**SM 44:3;O2**

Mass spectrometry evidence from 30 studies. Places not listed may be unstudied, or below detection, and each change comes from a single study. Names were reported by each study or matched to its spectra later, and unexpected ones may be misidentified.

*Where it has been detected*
- blood plasma (Mus musculus)	4 studies
- blood plasma (Homo sapiens)	3 studies
- MIA PaCa-2 cells (Homo sapiens)	2 studies
- liver (Mus musculus)	2 studies
- skeletal muscle (Danio rerio)	1 study
- subcutaneous adipose tissue (Homo sapiens)	1 study
- visceral adipose tissue (Homo sapiens)	1 study
- 22Rv1 cells (Homo sapiens)	1 study
- adipose stem cells (Homo sapiens)	1 study
- superior frontal grey matter (Homo sapiens)	1 study
- superior frontal white matter (Homo sapiens)	1 study
- superior parietal grey matter (Homo sapiens)	1 study
- superior parietal white matter (Homo sapiens)	1 study
- A549 cells (Homo sapiens)	1 study
- A549 cells (Homo sapiens with Rickettsia parkeri)	1 study
- aortic valve (Homo sapiens)	1 study
- PANC-1 cells (Homo sapiens)	1 study
- frontal cortex (Homo sapiens)	1 study
- blood (Homo sapiens)	1 study
- Hep3B cells (Homo sapiens)	1 study
- HT-1080 cells (Homo sapiens)	1 study
- inguinal adipose tissue (Mus musculus)	1 study
- heart ventricle (Mus musculus)	1 study
- cerebral cortex (Mus musculus)	1 study
- bone marrow-derived macrophages (Mus musculus)	1 study
- brain (Mus musculus)	1 study
- blood serum (Rattus norvegicus)	1 study
- blood plasma (Rattus norvegicus)	1 study
- hippocampus (Rattus norvegicus)	1 study
- heart (Rattus norvegicus)	1 study
- kidney (Rattus norvegicus)	1 study
- lung (Rattus norvegicus)	1 study
- liver (Rattus norvegicus)	1 study

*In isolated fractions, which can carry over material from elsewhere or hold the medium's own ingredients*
- skeletal muscle, mitochondria (Homo sapiens)	1 study
- frontal cortex, extracellular vesicles (Homo sapiens)	1 study
- heart, mitochondria (Mus musculus)	1 study
- skeletal muscle, mitochondria (Mus musculus)	1 study
- kidney cortex, mitochondria (Rattus norvegicus)	1 study

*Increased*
- tricuspid aortic valve tissue from female patients with fibro-calcific aortic valve disease; fibrotic vs mildly diseased section: 4.4-fold (n=6)
- tricuspid aortic valve tissue from female patients with fibro-calcific aortic valve disease; calcific vs mildly diseased section: 4.8-fold (n=6)
- tricuspid aortic valve tissue from male patients with fibro-calcific aortic valve disease; calcific vs mildly diseased section: 2-fold (n=8)
- bone marrow-derived macrophages from mice; LPS plus IFNγ vs untreated: 1.7-fold (n=4)
- ventricles of 26-week-old male mice; dilated cardiomyopathy vs non-transgenic, both on standard chow: 1.7-fold (n=7)
- human Hep3B cells expressing wild-type PNPLA3; oleic acid (24 h) vs basal medium, in wild-type PNPLA3 cells: 1.7-fold (n=12)
- human Hep3B cells expressing PNPLA3(I148M); oleic acid (24 h) vs basal medium, in PNPLA3(I148M) cells: 2.1-fold (n=12)

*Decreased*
- blood plasma of 26-week-old female mice; alkylglycerol diet vs standard chow, in dilated cardiomyopathy: 2.2-fold (n=7)
- blood plasma of 26-week-old female mice; alkylglycerol diet vs standard chow, in non-transgenic mice: 2.5-fold (n=11)
- blood plasma of 26-week-old male mice; alkylglycerol diet vs standard chow, in dilated cardiomyopathy: 1.6-fold (n=8)